Title: Gdpd1 (Glycerophosphodiester phosphodiesterase domain-containing protein 1 isoform X1) in Mesocricetus auratus

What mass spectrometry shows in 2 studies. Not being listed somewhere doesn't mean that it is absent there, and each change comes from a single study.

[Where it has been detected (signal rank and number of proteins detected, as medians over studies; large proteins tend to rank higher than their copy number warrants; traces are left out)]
inferior colliculus: rank 1300 of 5000 (1 study)
BHK-21 cells: rank 1600 of 7000 (1 study)

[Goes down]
4 °C cold exposure vs 37 °C [hamster BHK-21 fibroblast cells]: 1.9x (n=4)